# Proteins of right ventricular cardiomyocytes from juvenile rats after sham surgery or pulmonary artery banding (rows 1–246 of 738)

Juvenile male Sprague-Dawley rats underwent either partial banding of the pulmonary artery, which imposes pressure overload on the right ventricle, or a sham operation. Four weeks later, cardiac myocytes were isolated from the right ventricle by enzymatic perfusion of the heart, then lysed in urea and analysed by label-free shotgun proteomics. This list pools both surgical groups to describe what these cells contain.

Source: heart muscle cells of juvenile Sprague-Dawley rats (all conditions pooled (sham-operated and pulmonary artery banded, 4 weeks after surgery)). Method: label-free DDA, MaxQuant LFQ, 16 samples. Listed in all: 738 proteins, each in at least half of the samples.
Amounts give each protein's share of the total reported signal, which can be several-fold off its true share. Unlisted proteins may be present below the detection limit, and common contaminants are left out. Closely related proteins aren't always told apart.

Rank,Gene,Description,Share (%)
1,Myh6,Myosin-6,26
2,Myl3,Myosin light chain 3,3.6
3,Atp5f1b,"ATP synthase F(1) complex catalytic subunit beta, mitochondrial",3.6
4,Atp5f1a,"ATP synthase F(1) complex subunit alpha, mitochondrial",2.9
5,Myh7,Myosin-7,2.3
6,Tpm1,Tropomyosin alpha-1 chain,2.2
7,Aco2,"Aconitate hydratase, mitochondrial",2.1
8,Myl2,"Myosin regulatory light chain 2, ventricular/cardiac muscle isoform",2
9,Mdh2,"Malate dehydrogenase, mitochondrial",1.8
10,Slc25a4,ADP/ATP translocase 1,1.8
11,Mb,Myoglobin,1.7
12,Idh2,"Isocitrate dehydrogenase [NADP], mitochondrial",1.6
13,Atp2a2,Sarcoplasmic/endoplasmic reticulum calcium ATPase 2,1.3
14,Mybpc3,"Myosin-binding protein C, cardiac-type",1.3
15,Gapdh,Glyceraldehyde-3-phosphate dehydrogenase,1.1
16,Ckmt2,"Creatine kinase S-type, mitochondrial",1
17,Got2,"Aspartate aminotransferase, mitochondrial",0.93
18,Acadl,"Long-chain specific acyl-CoA dehydrogenase, mitochondrial",0.92
19,Tnnt2,"Troponin T, cardiac muscle",0.91
20,Uqcrc2,"Cytochrome b-c1 complex subunit 2, mitochondrial",0.8
21,Hadha,"Trifunctional enzyme subunit alpha, mitochondrial",0.72
22,Ckm,Creatine kinase M-type,0.66
23,Ldhb,L-lactate dehydrogenase B chain,0.62
24,Uqcrc1,"Cytochrome b-c1 complex subunit 1, mitochondrial",0.61
25,Des,Desmin,0.6
26,Tnni3,"Troponin I, cardiac muscle",0.59
27,Atp5po,"ATP synthase peripheral stalk subunit OSCP, mitochondrial",0.55
28,Ogdh,2-oxoglutarate dehydrogenase complex component E1,0.54
29,Fabp3,"Fatty acid-binding protein, heart",0.53
30,Ndufs1,"NADH-ubiquinone oxidoreductase 75 kDa subunit, mitochondrial",0.49
31,Acaa2,"3-ketoacyl-CoA thiolase, mitochondrial",0.48
32,Cs,"Citrate synthase, mitochondrial",0.46
33,Aldoa,Fructose-bisphosphate aldolase A,0.43
34,Hspd1,"60 kDa heat shock protein, mitochondrial",0.4
35,Sdha,"Succinate dehydrogenase [ubiquinone] flavoprotein subunit, mitochondrial",0.39
36,Cox5a,"Cytochrome c oxidase subunit 5A, mitochondrial",0.38
37,Slc25a3,Solute carrier family 25 member 3,0.37
38,Vdac1,Non-selective voltage-gated ion channel VDAC1,0.37
39,Mdh1,"Malate dehydrogenase, cytoplasmic",0.37
40,Ldha,L-lactate dehydrogenase A chain,0.35
41,Acat1,"Acetyl-CoA acetyltransferase, mitochondrial",0.35
42,Atp5pd,"ATP synthase peripheral stalk subunit d, mitochondrial",0.34
43,Hadhb,"Trifunctional enzyme subunit beta, mitochondrial",0.33
44,Etfa,"Electron transfer flavoprotein subunit alpha, mitochondrial",0.33
45,Hadh,"Hydroxyacyl-coenzyme A dehydrogenase, mitochondrial",0.33
46,Cycs,"Cytochrome c, somatic",0.33
47,Atp5f1c,"ATP synthase F(1) complex subunit gamma, mitochondrial",0.32
48,Atp5pb,"ATP synthase peripheral stalk subunit b, mitochondrial",0.32
49,Uqcrfs1,"Cytochrome b-c1 complex subunit Rieske, mitochondrial",0.3
50,Acadvl,"Very long-chain specific acyl-CoA dehydrogenase, mitochondrial",0.3
51,Dld,"Dihydrolipoyl dehydrogenase, mitochondrial",0.3
52,Casq2,Calsequestrin-2,0.29
53,Pdhb,"Pyruvate dehydrogenase E1 component subunit beta, mitochondrial",0.28
54,Dlat,"Dihydrolipoyllysine-residue acetyltransferase component of pyruvate dehydrogenase complex, mitochondrial",0.27
55,Acsl1,Long-chain-fatty-acid--CoA ligase 1,0.27
56,Atp5pf,"ATP synthase peripheral stalk subunit F6, mitochondrial",0.27
57,Pdha1,"Pyruvate dehydrogenase E1 component subunit alpha, somatic form, mitochondrial",0.27
58,Mt-co2,Cytochrome c oxidase subunit 2,0.25
59,Aldh6a1,"Methylmalonate-semialdehyde/malonate-semialdehyde dehydrogenase [acylating], mitochondrial",0.24
60,Got1,"Aspartate aminotransferase, cytoplasmic",0.24
61,Pygm,"Glycogen phosphorylase, muscle form",0.24
62,Cox4i1,"Cytochrome c oxidase subunit 4 isoform 1, mitochondrial",0.23
63,Cryab,Alpha-crystallin B chain,0.22
64,Fh,"Fumarate hydratase, mitochondrial",0.22
65,P56571,"ES1 protein homolog, mitochondrial",0.22
66,Pkm,Pyruvate kinase PKM,0.22
67,Acads,"Short-chain specific acyl-CoA dehydrogenase, mitochondrial",0.22
68,Oxct1,"Succinyl-CoA:3-ketoacid coenzyme A transferase 1, mitochondrial",0.22
69,Etfb,Electron transfer flavoprotein subunit beta,0.21
70,Hspa8,Heat shock cognate 71 kDa protein,0.21
71,Aldh2,"Aldehyde dehydrogenase, mitochondrial",0.21
72,Pgk1,Phosphoglycerate kinase 1,0.21
73,Cox5b,"Cytochrome c oxidase subunit 5B, mitochondrial",0.2
74,Actn1,Alpha-actinin-1,0.19
75,Ndufa10,"NADH dehydrogenase [ubiquinone] 1 alpha subcomplex subunit 10, mitochondrial",0.19
76,Immt,MICOS complex subunit Mic60,0.18
77,Eno1,Alpha-enolase,0.18
78,Tpi1,Triosephosphate isomerase,0.17
79,Dlst,"Dihydrolipoyllysine-residue succinyltransferase component of 2-oxoglutarate dehydrogenase complex, mitochondrial",0.17
80,Suclg1,"Succinate--CoA ligase [ADP/GDP-forming] subunit alpha, mitochondrial",0.17
81,Tpm3,Tropomyosin alpha-3 chain,0.17
82,Hba1,Hemoglobin subunit alpha-1/2,0.17
83,Ndufs2,"NADH dehydrogenase [ubiquinone] iron-sulfur protein 2, mitochondrial",0.17
84,Hspa9,"Stress-70 protein, mitochondrial",0.16
85,Eci1,"Enoyl-CoA delta isomerase 1, mitochondrial",0.16
86,Vdac2,Non-selective voltage-gated ion channel VDAC2,0.15
87,Etfdh,"Electron transfer flavoprotein-ubiquinone oxidoreductase, mitochondrial",0.15
88,Eef1a2,Elongation factor 1-alpha 2,0.15
89,Cox6c2,Cytochrome c oxidase subunit 6C-2,0.15
90,Sod2,"Superoxide dismutase [Mn], mitochondrial",0.15
91,Ryr2,Ryanodine receptor 2,0.15
92,Acadm,"Medium-chain specific acyl-CoA dehydrogenase, mitochondrial",0.15
93,Idh3a,"Isocitrate dehydrogenase [NAD] subunit alpha, mitochondrial",0.14
94,Ndufa9,"NADH dehydrogenase [ubiquinone] 1 alpha subcomplex subunit 9, mitochondrial",0.14
95,Prdx3,"Thioredoxin-dependent peroxide reductase, mitochondrial",0.14
96,Fhl2,Four and a half LIM domains protein 2,0.13
97,H4c2,Histone H4,0.13
98,Tufm,"Elongation factor Tu, mitochondrial",0.13
99,Echs1,"Enoyl-CoA hydratase, mitochondrial",0.13
100,Hbb,Hemoglobin subunit beta-1,0.13
101,H2bc1,Histone H2B type 1,0.12
102,Vdac3,Non-selective voltage-gated ion channel VDAC3,0.12
103,Hsd17b10,3-hydroxyacyl-CoA dehydrogenase type-2,0.12
104,Nme2,Nucleoside diphosphate kinase B,0.12
105,Hsp90ab1,Heat shock protein HSP 90-beta,0.12
106,Sdhb,"Succinate dehydrogenase [ubiquinone] iron-sulfur subunit, mitochondrial",0.12
107,Cpt1b,"Carnitine O-palmitoyltransferase 1, muscle isoform",0.12
108,Cox7a2,"Cytochrome c oxidase subunit 7A2, mitochondrial",0.12
109,Ndufv2,"NADH dehydrogenase [ubiquinone] flavoprotein 2, mitochondrial",0.11
110,Slc25a11,Mitochondrial 2-oxoglutarate/malate carrier protein,0.11
111,Uqcrh,"Cytochrome b-c1 complex subunit 6, mitochondrial",0.11
112,Slc25a5,ADP/ATP translocase 2,0.11
113,Myh3,Myosin-3,0.11
114,Atp5me,"ATP synthase F(0) complex subunit e, mitochondrial",0.1
115,Csrp3,Cysteine and glycine-rich protein 3,0.1
116,Tuba4a,Tubulin alpha-4A chain,0.1
117,Tubb4b,Tubulin beta-4B chain,0.1
118,Pgam2,Phosphoglycerate mutase 2,0.1
119,Cox6a2,"Cytochrome c oxidase subunit 6A2, mitochondrial",0.1
120,Atp1a1,Sodium/potassium-transporting ATPase subunit alpha-1,0.099
121,Pygb,"Glycogen phosphorylase, brain form",0.097
122,Pebp1,Phosphatidylethanolamine-binding protein 1,0.096
123,Ivd,"Isovaleryl-CoA dehydrogenase, mitochondrial",0.095
124,Acsf2,"Medium-chain acyl-CoA ligase ACSF2, mitochondrial",0.094
125,H2aj/H2ac25/H2ac18/…,Histone H2A.J,0.094
126,Acot2,"Acyl-coenzyme A thioesterase 2, mitochondrial",0.093
127,Cpt2,"Carnitine O-palmitoyltransferase 2, mitochondrial",0.093
128,Eno3,Beta-enolase,0.088
129,Hsdl2,Hydroxysteroid dehydrogenase-like protein 2,0.088
130,Phb2,Prohibitin-2,0.088
131,Hspe1,"10 kDa heat shock protein, mitochondrial",0.087
132,Ndufs4,"NADH dehydrogenase [ubiquinone] iron-sulfur protein 4, mitochondrial",0.086
133,Phb1,Prohibitin 1,0.085
134,Gpi,Glucose-6-phosphate isomerase,0.085
135,Idh3B,"Isocitrate dehydrogenase [NAD] subunit beta, mitochondrial",0.082
136,Atp5f1d,"ATP synthase F(1) complex subunit delta, mitochondrial",0.081
137,Idh3g,"Isocitrate dehydrogenase [NAD] subunit gamma 1, mitochondrial",0.079
138,Vcl,Vinculin,0.078
139,Hk1,Hexokinase-1,0.077
140,Usp48,Ubiquitin carboxyl-terminal hydrolase 48,0.076
141,Rps27a/Uba52/Ubb/…,Ubiquitin-ribosomal protein eS31 fusion protein,0.075
142,Atp5mf,"ATP synthase F(0) complex subunit f, mitochondrial",0.073
143,H3-3b,Histone H3.3,0.073
144,Cisd1,CDGSH iron-sulfur domain-containing protein 1,0.072
145,Ech1,"Delta(3,5)-Delta(2,4)-dienoyl-CoA isomerase, mitochondrial",0.071
146,Ndufa5,NADH dehydrogenase [ubiquinone] 1 alpha subcomplex subunit 5,0.07
147,Glud1,"Glutamate dehydrogenase 1, mitochondrial",0.07
148,Hspb6,Heat shock protein beta-6,0.07
149,Akr1b1,Aldo-keto reductase family 1 member B1,0.07
150,Trim72,Tripartite motif-containing protein 72,0.068
151,Aifm1,"Apoptosis-inducing factor 1, mitochondrial",0.065
152,Decr1,"2,4-dienoyl-CoA reductase [(3E)-enoyl-CoA-producing], mitochondrial",0.064
153,Flnc,Filamin-C,0.063
154,Sptan1,"Spectrin alpha chain, non-erythrocytic 1",0.063
155,Ywhae,14-3-3 protein epsilon,0.063
156,Uqcrq,Cytochrome b-c1 complex subunit 8,0.062
157,Pcca,"Propionyl-CoA carboxylase alpha chain, mitochondrial",0.062
158,Eef2,Elongation factor 2,0.06
159,Prdx5,"Peroxiredoxin-5, mitochondrial",0.06
160,Slc25a20,Mitochondrial carnitine/acylcarnitine carrier protein,0.059
161,Pdlim5,PDZ and LIM domain protein 5,0.058
162,Ak1,Adenylate kinase isoenzyme 1,0.057
163,Prdx6,Peroxiredoxin-6,0.057
164,Crip2,Cysteine-rich protein 2,0.055
165,Ckb,Creatine kinase B-type,0.055
166,Pccb,"Propionyl-CoA carboxylase beta chain, mitochondrial",0.054
167,Cox6a1,"Cytochrome c oxidase subunit 6A1, mitochondrial",0.053
168,Atp5mk,"ATP synthase F(0) complex subunit k, mitochondrial",0.053
169,Eci2,Enoyl-CoA delta isomerase 2,0.052
170,Crat,Carnitine O-acetyltransferase,0.051
171,Anxa6,Annexin A6,0.05
172,Atp5mg,"ATP synthase F(0) complex subunit g, mitochondrial",0.049
173,Lrpprc,"Leucine-rich PPR motif-containing protein, mitochondrial",0.048
174,Plec,Plectin,0.046
175,Mt-nd5,NADH-ubiquinone oxidoreductase chain 5,0.046
176,Hibadh,"3-hydroxyisobutyrate dehydrogenase, mitochondrial",0.045
177,Coq9,"Ubiquinone biosynthesis protein COQ9, mitochondrial",0.045
178,Ndufa11,NADH dehydrogenase [ubiquinone] 1 alpha subcomplex subunit 11,0.044
179,Pgm1,Phosphoglucomutase-1,0.043
180,Pfkm,"ATP-dependent 6-phosphofructokinase, muscle type",0.043
181,Actn4,Alpha-actinin-4,0.042
182,Atp5f1e,"ATP synthase F(1) complex subunit epsilon, mitochondrial",0.04
183,Park7,Parkinson disease protein 7 homolog,0.04
184,Sptbn2,"Spectrin beta chain, non-erythrocytic 2",0.039
185,Prdx2,Peroxiredoxin-2,0.039
186,Prdx1,Peroxiredoxin-1,0.038
187,Ndufs6,"NADH dehydrogenase [ubiquinone] iron-sulfur protein 6, mitochondrial",0.038
188,Hspa5,Endoplasmic reticulum chaperone BiP,0.038
189,Vcp,Transitional endoplasmic reticulum ATPase,0.037
190,Bcat2,"Branched-chain-amino-acid aminotransferase, mitochondrial",0.037
191,Samm50,Sorting and assembly machinery component 50 homolog,0.036
192,Gstm2,Glutathione S-transferase Mu 2,0.036
193,Coq8a,"Atypical kinase COQ8A, mitochondrial",0.035
194,Fam162a,Protein FAM162A,0.035
195,Ppia,Peptidyl-prolyl cis-trans isomerase A,0.035
196,Dmd,Dystrophin,0.034
197,Dbi,Acyl-CoA-binding protein,0.034
198,Ndrg2,Protein NDRG2,0.033
199,Cd36,Platelet glycoprotein 4,0.033
200,Mccc2,"Methylcrotonoyl-CoA carboxylase beta chain, mitochondrial",0.033
201,Atp1b1,Sodium/potassium-transporting ATPase subunit beta-1,0.032
202,Mpc2,Mitochondrial pyruvate carrier 2,0.032
203,Actb/Actg1,"Actin, cytoplasmic 1",0.032
204,Cavin1,Caveolae-associated protein 1,0.032
205,Ywhag,14-3-3 protein gamma,0.031
206,Acad9,"Complex I assembly factor ACAD9, mitochondrial",0.03
207,Lgals1,Galectin-1,0.03
208,Letm1,Mitochondrial proton/calcium exchanger protein,0.029
209,Mt-nd4,NADH-ubiquinone oxidoreductase chain 4,0.029
210,H1-4,Histone H1.4,0.029
211,Anxa5,Annexin A5,0.028
212,Mccc1,"Methylcrotonoyl-CoA carboxylase subunit alpha, mitochondrial",0.027
213,Ak2,"Adenylate kinase 2, mitochondrial",0.027
214,Tmod1,Tropomodulin-1,0.027
215,Hspb1,Heat shock protein beta-1,0.025
216,Gpx1,Glutathione peroxidase 1,0.025
217,Hint1,Adenosine 5'-monophosphoramidase HINT1,0.025
218,Ndufv3,"NADH dehydrogenase [ubiquinone] flavoprotein 3, mitochondrial",0.024
219,Mpst,3-mercaptopyruvate sulfurtransferase,0.023
220,Ndufb1,NADH dehydrogenase [ubiquinone] 1 beta subcomplex subunit 1,0.023
221,Jup,Junction plakoglobin,0.023
222,Opa1,"Dynamin-like GTPase OPA1, mitochondrial",0.023
223,Macrod1,ADP-ribose glycohydrolase MACROD1,0.023
224,Pdlim1,PDZ and LIM domain protein 1,0.023
225,C1qbp,"Complement component 1 Q subcomponent-binding protein, mitochondrial",0.022
226,Mecr,"Enoyl-[acyl-carrier-protein] reductase, mitochondrial",0.022
227,Timm13,Mitochondrial import inner membrane translocase subunit Tim13,0.022
228,Dhrs4,Dehydrogenase/reductase SDR family member 4,0.021
229,Lonp1,"Lon protease homolog, mitochondrial",0.021
230,Bckdhb,"2-oxoisovalerate dehydrogenase subunit beta, mitochondrial",0.021
231,Cltc,Clathrin heavy chain 1,0.021
232,Cox7c,"Cytochrome c oxidase subunit 7C, mitochondrial",0.021
233,Aldh5a1,"Succinate-semialdehyde dehydrogenase, mitochondrial",0.02
234,Tubb5,Tubulin beta-5 chain,0.02
235,Atp5mc1/Atp5mc2/Atp5mc3,"ATP synthase F(0) complex subunit C1, mitochondrial",0.02
236,Pgam1,Phosphoglycerate mutase 1,0.02
237,Pdia3,Protein disulfide-isomerase A3,0.02
238,Maoa,Amine oxidase [flavin-containing] A,0.019
239,Aldh4a1,"Delta-1-pyrroline-5-carboxylate dehydrogenase, mitochondrial",0.018
240,Hibch,"3-hydroxyisobutyryl-CoA hydrolase, mitochondrial",0.018
241,Ppif,"Peptidyl-prolyl cis-trans isomerase F, mitochondrial",0.017
242,Mt-co1,Cytochrome c oxidase subunit 1,0.016
243,Nit2,Omega-amidase NIT2,0.016
244,P4hb,Protein disulfide-isomerase,0.016
245,Tst,Thiosulfate sulfurtransferase,0.016
246,Eif5a,Eukaryotic translation initiation factor 5A-1,0.016

The sarcomere dominates, with alpha-myosin heavy chain (Myh6), the ventricular myosin light chains, tropomyosin, cardiac troponins and myosin-binding protein C near the top. Mitochondrial ATP synthase, TCA-cycle and fatty-acid oxidation enzymes follow closely, as expected for the strongly oxidative heart muscle cell. Beta-myosin heavy chain (Myh7), a fetal and hypertrophy-associated isoform, is also prominent, partly because banded hearts are included in the pool. The study analysed 4 hearts per group, so the 16 samples include repeat measurements of the same animals.